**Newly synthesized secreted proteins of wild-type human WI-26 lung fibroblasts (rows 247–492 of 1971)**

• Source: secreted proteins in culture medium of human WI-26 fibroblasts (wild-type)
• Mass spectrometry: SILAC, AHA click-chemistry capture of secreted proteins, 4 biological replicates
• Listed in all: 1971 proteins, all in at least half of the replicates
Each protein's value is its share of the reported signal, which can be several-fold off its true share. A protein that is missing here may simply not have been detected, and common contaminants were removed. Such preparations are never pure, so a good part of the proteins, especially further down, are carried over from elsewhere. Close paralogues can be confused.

rank,gene name,name,abundance (%),annotated in
247,HSPA4,Heat shock 70 kDa protein 4,0.063,cytoplasm
248,AGRN,Agrin,0.062,secreted and extracellular space
249,CFH,Complement factor H,0.062,secreted
250,ULBP2/RAET1L/RAET1G,UL16-binding protein 2,0.061,cell membrane and endoplasmic reticulum
251,CFB,Complement factor B,0.061,secreted and cell surface
252,PGD,"6-phosphogluconate dehydrogenase, decarboxylating",0.061,cytoplasm
253,CALD1,Caldesmon,0.061,cytoplasm and cytoskeleton
254,CCBE1,Collagen and calcium-binding EGF domain-containing protein 1,0.06,secreted
255,DBI,Acyl-CoA-binding protein,0.059,endoplasmic reticulum and Golgi
256,CTSC,Dipeptidyl peptidase 1,0.059,lysosome
257,MATN3,Matrilin-3,0.058,secreted
258,EEF1A1,Elongation factor 1-alpha 1,0.058,cytoplasm and nucleus
259,STC1,Stanniocalcin-1,0.057,secreted
260,OAF,Out at first protein homolog,0.057,
261,SEPTIN7,Septin-7,0.057,cytoplasm and chromosome
262,RCN3,Reticulocalbin-3,0.056,endoplasmic reticulum
263,ADAM10,Disintegrin and metalloproteinase domain-containing protein 10,0.055,cell membrane and Golgi
264,DUT,"Deoxyuridine 5'-triphosphate nucleotidohydrolase, mitochondrial",0.055,nucleus and mitochondrion
265,CDH4,Cadherin-4,0.055,cell membrane
266,HEXA,Beta-hexosaminidase subunit alpha,0.055,lysosome
267,KHSRP,Far upstream element-binding protein 2,0.055,nucleus and cytoplasm
268,HMGB2,High mobility group protein B2,0.054,nucleus and chromosome
269,MYL6,Myosin light polypeptide 6,0.053,
270,TBCA,Tubulin-specific chaperone A,0.053,cytoplasm and cytoskeleton
271,ILF3,Interleukin enhancer-binding factor 3,0.053,nucleus and nucleolus
272,EFEMP2,EGF-containing fibulin-like extracellular matrix protein 2,0.053,secreted and extracellular space
273,GRB2,Growth factor receptor-bound protein 2,0.052,nucleus and cytoplasm
274,GSTP1,Glutathione S-transferase P,0.052,cytoplasm and mitochondrion
275,TPM3,Tropomyosin alpha-3 chain,0.052,cytoplasm and cytoskeleton
276,SEPTIN11,Septin-11,0.052,cytoplasm and cytoskeleton
277,CAB39,Calcium-binding protein 39,0.051,cytoplasm
278,NUCKS1,Nuclear ubiquitous casein and cyclin-dependent kinase substrate 1,0.051,nucleus and chromosome
279,ERH,Enhancer of rudimentary homolog,0.05,nucleus
280,NPC2,NPC intracellular cholesterol transporter 2,0.05,secreted and endoplasmic reticulum
281,EMILIN1,EMILIN-1,0.05,secreted and extracellular space
282,FAM3C,Protein FAM3C,0.049,secreted and cytoplasmic vesicle
283,INHBA,Inhibin beta A chain,0.049,secreted
284,SFN,14-3-3 protein sigma,0.049,cytoplasm and nucleus
285,RAC1/RAC2,Ras-related C3 botulinum toxin substrate 1,0.049,cell membrane and melanosome
286,CAPZA1,F-actin-capping protein subunit alpha-1,0.048,cytoplasm and cytoskeleton
287,IGFBP7,Insulin-like growth factor-binding protein 7,0.048,secreted
288,KTN1,Kinectin,0.047,endoplasmic reticulum
289,ETF1,Eukaryotic peptide chain release factor subunit 1,0.047,cytoplasm
290,RAD23B,UV excision repair protein RAD23 homolog B,0.047,nucleus and cytoplasm
291,C1S,Complement C1s subcomponent,0.047,secreted and cell surface
292,SERPINI1,Neuroserpin,0.047,secreted and cytoplasmic vesicle
293,HSPA9,"Stress-70 protein, mitochondrial",0.047,mitochondrion and nucleus
294,F1MCK2,,0.047,
295,MMP2,72 kDa type IV collagenase,0.047,secreted and extracellular space
296,EEF2,Elongation factor 2,0.047,cytoplasm and nucleus
297,ATF6,Cyclic AMP-dependent transcription factor ATF-6 alpha,0.047,endoplasmic reticulum and Golgi
298,ARCN1,Coatomer subunit delta,0.046,cytoplasm and Golgi
299,PRMT1,Protein arginine N-methyltransferase 1,0.046,nucleus and nucleoplasm
300,PDCD5,Programmed cell death protein 5,0.046,
301,CTSZ,Cathepsin Z,0.046,lysosome
302,OS9,Protein OS-9,0.046,endoplasmic reticulum
303,AHCY,Adenosylhomocysteinase,0.046,cytoplasm and melanosome
304,MYL12B/MYL9,Myosin regulatory light chain 12B,0.046,
305,ANP32B,Acidic leucine-rich nuclear phosphoprotein 32 family member B,0.045,nucleus and cytoplasm
306,SLC3A2,Amino acid transporter heavy chain SLC3A2,0.045,apical cell membrane and cell membrane
307,STRAP,Serine-threonine kinase receptor-associated protein,0.045,cytoplasm and nucleus
308,HNRNPA0,Heterogeneous nuclear ribonucleoprotein A0,0.044,nucleus
309,EIF4A2,Eukaryotic initiation factor 4A-II,0.044,
310,SFPQ,"Splicing factor, proline- and glutamine-rich",0.044,nucleus and cytoplasm
311,CTSA,Lysosomal protective protein,0.044,lysosome
312,UBE2I,SUMO-conjugating enzyme UBC9,0.043,nucleus and cytoplasm
313,MMP19,Matrix metalloproteinase-19,0.043,secreted and extracellular space
314,CKAP5,Cytoskeleton-associated protein 5,0.043,cytoplasm and cytoskeleton
315,SERBP1,SERPINE1 mRNA-binding protein 1,0.043,cytoplasm and nucleus
316,MAT2A,S-adenosylmethionine synthase isoform type-2,0.043,
317,EIF3A,Eukaryotic translation initiation factor 3 subunit A,0.042,cytoplasm
318,DPYSL2,Dihydropyrimidinase-related protein 2,0.042,cytoplasm and cytosol
319,HDGF,Hepatoma-derived growth factor,0.042,nucleus and cytoplasm
320,TFPI,Tissue factor pathway inhibitor,0.042,secreted and microsome membrane
321,IDI1,Isopentenyl-diphosphate Delta-isomerase 1,0.041,peroxisome
322,B4GALT4,"Beta-1,4-galactosyltransferase 4",0.041,Golgi and secreted
323,HNRNPC/HNRNPCL4/HNRNPCL1/…,Heterogeneous nuclear ribonucleoproteins C1/C2,0.041,nucleus
324,CAPZB,F-actin-capping protein subunit beta,0.041,cytoplasm and cytoskeleton
325,DDX39B/DDX39A,Spliceosome RNA helicase DDX39B,0.04,nucleus and cytoplasm
326,UBE2S,Ubiquitin-conjugating enzyme E2 S,0.04,
327,FAT1,Protocadherin Fat 1,0.04,cell membrane and nucleus
328,UBE2V2,Ubiquitin-conjugating enzyme E2 variant 2,0.04,
329,NPEPPS,Puromycin-sensitive aminopeptidase,0.04,cytoplasm and cytosol
330,NPTX1,Neuronal pentraxin-1,0.04,secreted and cytoplasmic vesicle
331,CTNNB1,Catenin beta-1,0.039,cytoplasm and nucleus
332,MAPK1,Mitogen-activated protein kinase 1,0.039,cytoplasm and cytoskeleton
333,PLIN3,Perilipin-3,0.039,lipid droplet and endosome membrane
334,ASPH,Aspartyl/asparaginyl beta-hydroxylase,0.038,endoplasmic reticulum and sarcoplasmic reticulum membrane
335,PLAU,Urokinase-type plasminogen activator,0.038,secreted
336,LAMA4,Laminin subunit alpha-4,0.038,secreted and extracellular space
337,TGFB1,Transforming growth factor beta-1 proprotein,0.038,secreted and extracellular space
338,PAFAH1B1,Platelet-activating factor acetylhydrolase IB subunit beta,0.037,cytoplasm and cytoskeleton
339,DDB1,DNA damage-binding protein 1,0.037,cytoplasm and nucleus
340,PPP2R1A,Serine/threonine-protein phosphatase 2A 65 kDa regulatory subunit A alpha isoform,0.037,cytoplasm and nucleus
341,LMNB1,Lamin-B1,0.037,nucleus
342,S100A10,Protein S100-A10,0.037,
343,NUMA1,Nuclear mitotic apparatus protein 1,0.037,nucleus and nucleoplasm
344,NHERF1,Na(+)/H(+) exchange regulatory cofactor NHE-RF1,0.037,cytoplasm and apical cell membrane
345,EFEMP1,EGF-containing fibulin-like extracellular matrix protein 1,0.037,secreted and extracellular space
346,SUMO1,Small ubiquitin-related modifier 1,0.037,nucleus and cytoplasm
347,PTPRK,Receptor-type tyrosine-protein phosphatase kappa,0.037,cell junction and adherens junction
348,CAPRIN1,Caprin-1,0.036,cytoplasm and cytoplasmic ribonucleoprotein granule
349,RPLP2,Large ribosomal subunit protein P2,0.036,
350,ARPC2,Actin-related protein 2/3 complex subunit 2,0.036,cytoplasm and cytoskeleton
351,AHSA1,Activator of 90 kDa heat shock protein ATPase homolog 1,0.036,cytoplasm and cytosol
352,YWHAQ,14-3-3 protein theta,0.036,cytoplasm
353,FTH1,Ferritin heavy chain,0.036,cytoplasm and lysosome
354,APEX1,DNA repair nuclease/redox regulator APEX1,0.035,nucleus and nucleolus
355,RRBP1,Ribosome-binding protein 1,0.035,endoplasmic reticulum
356,GLOD4,Glyoxalase domain-containing protein 4,0.035,mitochondrion
357,ELOC,Elongin-C,0.035,nucleus
358,COL4A1,Collagen alpha-1(IV) chain,0.034,secreted and extracellular space
359,FKBP10,Peptidyl-prolyl cis-trans isomerase FKBP10,0.034,endoplasmic reticulum
360,ILF2,Interleukin enhancer-binding factor 2,0.034,nucleus and nucleolus
361,PARP1,Poly [ADP-ribose] polymerase 1,0.034,chromosome and nucleus
362,FST,Follistatin,0.034,secreted and nucleus
363,ARPC4,Actin-related protein 2/3 complex subunit 4,0.034,cytoplasm and cytoskeleton
364,SERPINH1,Serpin H1,0.034,endoplasmic reticulum
365,ANXA5,Annexin A5,0.033,
366,CD44,CD44 antigen,0.033,cell membrane and cell projection
367,NECTIN2,Nectin-2,0.033,cell membrane
368,EIF5,Eukaryotic translation initiation factor 5,0.033,cytoplasm
369,MXRA8,Matrix remodeling-associated protein 8,0.033,cell membrane and cell junction
370,ADM,Pro-adrenomedullin,0.033,secreted
371,ANP32A,Acidic leucine-rich nuclear phosphoprotein 32 family member A,0.033,nucleus and cytoplasm
372,RACK1,Small ribosomal subunit protein RACK1,0.033,cell membrane and cytoplasm
373,CTTN,Src substrate cortactin,0.033,cytoplasm and cytoskeleton
374,MTPN,Myotrophin,0.033,cytoplasm and nucleus
375,RANGAP1,Ran GTPase-activating protein 1,0.032,cytoplasm and nucleus
376,FKBP1A,Peptidyl-prolyl cis-trans isomerase FKBP1A,0.032,cytoplasm and cytosol
377,B4GALT1,"Beta-1,4-galactosyltransferase 1",0.032,Golgi and cell membrane
378,NAP1L1,Nucleosome assembly protein 1-like 1,0.032,nucleus and melanosome
379,CNN3,Calponin-3,0.031,
380,CACYBP,Calcyclin-binding protein,0.031,nucleus and cytoplasm
381,CCT3,T-complex protein 1 subunit gamma,0.03,cytoplasm
382,PAICS,Bifunctional phosphoribosylaminoimidazole carboxylase/phosphoribosylaminoimidazole succinocarboxamide synthetase,0.03,
383,CLIC1,Chloride intracellular channel protein 1,0.03,nucleus and cytoplasm
384,JPT1,Jupiter microtubule associated homolog 1,0.03,nucleus and cytoplasm
385,TUBB4B/TUBB4A/TUBB6,Tubulin beta-4B chain,0.03,cytoplasm and cytoskeleton
386,TPM2,Tropomyosin beta chain,0.03,cytoplasm and cytoskeleton
387,G6PD,Glucose-6-phosphate 1-dehydrogenase,0.03,cytoplasm and cytosol
388,CANX,Calnexin,0.03,endoplasmic reticulum and mitochondrion
389,BTD,Biotinidase,0.029,secreted and extracellular space
390,PCMT1,Protein-L-isoaspartate(D-aspartate) O-methyltransferase,0.029,cytoplasm and cytosol
391,HNRNPAB,Heterogeneous nuclear ribonucleoprotein A/B,0.029,nucleus and cytoplasm
392,PPP1CA,Serine/threonine-protein phosphatase PP1-alpha catalytic subunit,0.029,cytoplasm and nucleus
393,TWF2,Twinfilin-2,0.029,cytoplasm and cytoskeleton
394,MAP1B,Microtubule-associated protein 1B,0.029,cytoplasm and cytoskeleton
395,VPS35,Vacuolar protein sorting-associated protein 35,0.029,cytoplasm and membrane
396,ZYX,Zyxin,0.029,cytoplasm and cytoskeleton
397,PPA1,Inorganic pyrophosphatase,0.029,cytoplasm
398,CUL4B,Cullin-4B,0.029,cytoplasm and nucleus
399,GPI,Glucose-6-phosphate isomerase,0.029,cytoplasm and secreted
400,MET,Hepatocyte growth factor receptor,0.029,membrane and secreted
401,HLA-C,"HLA class I histocompatibility antigen, C alpha chain",0.029,cell membrane and endoplasmic reticulum
402,EPB41L2,Band 4.1-like protein 2,0.029,cytoplasm and cytoskeleton
403,NUDT9,"ADP-ribose pyrophosphatase, mitochondrial",0.029,mitochondrion
404,NAA50,N-alpha-acetyltransferase 50,0.028,cytoplasm and nucleus
405,SLIT2,Slit homolog 2 protein,0.028,secreted
406,CSF1,Macrophage colony-stimulating factor 1,0.028,cell membrane and secreted
407,TWF1,Twinfilin-1,0.028,cytoplasm and cytoskeleton
408,RBM8A,RNA-binding protein 8A,0.028,nucleus and cytoplasm
409,GNS,N-acetylglucosamine-6-sulfatase,0.027,lysosome
410,PTK7,Inactive tyrosine-protein kinase 7,0.027,membrane and cell junction
411,GAS6,Growth arrest-specific protein 6,0.027,secreted
412,SF3A1,Splicing factor 3A subunit 1,0.027,nucleus
413,AP2B1,AP-2 complex subunit beta,0.027,cell membrane and membrane
414,CCT6A,T-complex protein 1 subunit zeta,0.027,cytoplasm
415,NAPA,Alpha-soluble NSF attachment protein,0.027,cell membrane
416,ACOT7,Cytosolic acyl coenzyme A thioester hydrolase,0.027,cytoplasm and cytosol
417,LIMA1,LIM domain and actin-binding protein 1,0.026,cytoplasm and cell junction
418,SEPTIN9,Septin-9,0.026,cytoplasm and cytoskeleton
419,P3H1,Prolyl 3-hydroxylase 1,0.026,endoplasmic reticulum and secreted
420,AK2,"Adenylate kinase 2, mitochondrial",0.026,mitochondrion
421,PRDX3,"Thioredoxin-dependent peroxide reductase, mitochondrial",0.026,mitochondrion and cytoplasm
422,DDX17,Probable ATP-dependent RNA helicase DDX17,0.026,nucleus and nucleolus
423,PTPRG,Receptor-type tyrosine-protein phosphatase gamma,0.026,membrane
424,DNAJB1,DnaJ homolog subfamily B member 1,0.026,cytoplasm and nucleus
425,PRNP,Major prion protein,0.026,cell membrane and Golgi
426,CFL2,Cofilin-2,0.026,nucleus and cytoplasm
427,MIF,Macrophage migration inhibitory factor,0.026,secreted and cytoplasm
428,MOB1A/MOB1B,MOB kinase activator 1A,0.026,
429,PA2G4,Proliferation-associated protein 2G4,0.026,cytoplasm and nucleus
430,CBX1,Chromobox protein homolog 1,0.026,nucleus
431,ZNF207,BUB3-interacting and GLEBS motif-containing protein ZNF207,0.026,nucleus and chromosome
432,PTPN11,Tyrosine-protein phosphatase non-receptor type 11,0.026,cytoplasm and nucleus
433,UBA1,Ubiquitin-like modifier-activating enzyme 1,0.025,cytoplasm and mitochondrion
434,TXNDC17,Thioredoxin domain-containing protein 17,0.025,cytoplasm
435,OLA1,Obg-like ATPase 1,0.025,cytoplasm and nucleus
436,SEMA3B,Semaphorin-3B,0.025,secreted and endoplasmic reticulum
437,FUBP1,Far upstream element-binding protein 1,0.025,nucleus
438,DKK1,Dickkopf-related protein 1,0.025,secreted
439,NACA,Nascent polypeptide-associated complex subunit alpha,0.025,cytoplasm and nucleus
440,LGMN,Legumain,0.024,lysosome
441,CYCS,Cytochrome c,0.024,mitochondrion
442,LUM,Lumican,0.024,secreted and extracellular space
443,EEF1B,Elongation factor 1-beta,0.024,
444,RCN1,Reticulocalbin-1,0.024,endoplasmic reticulum
445,CCT5,T-complex protein 1 subunit epsilon,0.024,cytoplasm and cytoskeleton
446,TPP1,Tripeptidyl-peptidase 1,0.024,lysosome and melanosome
447,FUS,RNA-binding protein FUS,0.024,nucleus
448,PTGES3,Prostaglandin E synthase 3,0.024,cytoplasm
449,BMP1,Bone morphogenetic protein 1,0.024,Golgi and secreted
450,GABARAPL2,Gamma-aminobutyric acid receptor-associated protein-like 2,0.024,cytoplasmic vesicle and autophagosome
451,HINT1,Adenosine 5'-monophosphoramidase HINT1,0.024,cytoplasm and nucleus
452,YTHDF3,YTH domain-containing family protein 3,0.024,cytoplasm and cytosol
453,CUTA,Protein CutA,0.023,
454,RHOA,Transforming protein RhoA,0.023,cell membrane and cytoplasm
455,TOR1B,Torsin-1B,0.023,endoplasmic reticulum and nucleus
456,PDGFRL,Platelet-derived growth factor receptor-like protein,0.023,secreted
457,CBX3,Chromobox protein homolog 3,0.023,nucleus
458,VPS29,Vacuolar protein sorting-associated protein 29,0.023,cytoplasm and membrane
459,ADAMTSL1,ADAMTS-like protein 1,0.023,secreted and extracellular space
460,LAMA5,Laminin subunit alpha-5,0.023,secreted and extracellular space
461,DNAJB4,DnaJ homolog subfamily B member 4,0.023,cytoplasm and cell membrane
462,CCT2,T-complex protein 1 subunit beta,0.023,cytoplasm
463,G3BP2,Ras GTPase-activating protein-binding protein 2,0.023,cytoplasm and stress granule
464,MAT2B,Methionine adenosyltransferase 2 subunit beta,0.022,
465,RBBP7,Histone-binding protein RBBP7,0.022,nucleus
466,FDPS,Farnesyl pyrophosphate synthase,0.022,cytoplasm
467,CHRDL1,Chordin-like protein 1,0.022,secreted
468,BPNT2,"Golgi-resident adenosine 3',5'-bisphosphate 3'-phosphatase",0.022,Golgi
469,NUTF2,Nuclear transport factor 2,0.022,cytoplasm and cytosol
470,EIF2S2,Eukaryotic translation initiation factor 2 subunit 2,0.022,cytoplasm and cytosol
471,SIL1,Nucleotide exchange factor SIL1,0.022,endoplasmic reticulum
472,RBMX,"RNA-binding motif protein, X chromosome",0.022,nucleus
473,GREM1,Gremlin-1,0.022,secreted
474,PABPC1/PABPC3,Polyadenylate-binding protein 1,0.022,cytoplasm and stress granule
475,S100A6,Protein S100-A6,0.022,nucleus and cytoplasm
476,NAP1L4,Nucleosome assembly protein 1-like 4,0.022,nucleus and cytoplasm
477,GLG1,Golgi apparatus protein 1,0.022,Golgi and cytoplasm
478,U2AF2,Splicing factor U2AF 65 kDa subunit,0.022,nucleus
479,TXNDC5,Thioredoxin domain-containing protein 5,0.021,endoplasmic reticulum
480,DLG1,Disks large homolog 1,0.021,cell membrane and basolateral cell membrane
481,PUF60,Poly(U)-binding-splicing factor PUF60,0.021,nucleus
482,UBE2V1,Ubiquitin-conjugating enzyme E2 variant 1,0.021,nucleus
483,PSAT1,Phosphoserine aminotransferase,0.021,
484,BUB3,Mitotic checkpoint protein BUB3,0.021,nucleus and chromosome
485,RAB11B/RAB11A,Ras-related protein Rab-11B,0.021,recycling endosome membrane and cytoplasmic vesicle
486,SYNCRIP,Heterogeneous nuclear ribonucleoprotein Q,0.021,cytoplasm and microsome
487,KPNA2,Importin subunit alpha-1,0.021,cytoplasm and nucleus
488,PRDX5,"Peroxiredoxin-5, mitochondrial",0.021,mitochondrion and cytoplasm
489,GBA1,Lysosomal acid glucosylceramidase,0.021,lysosome
490,GMFB,Glia maturation factor beta,0.02,
491,API5,Apoptosis inhibitor 5,0.02,nucleus and cytoplasm
492,NID2,Nidogen-2,0.02,secreted and extracellular space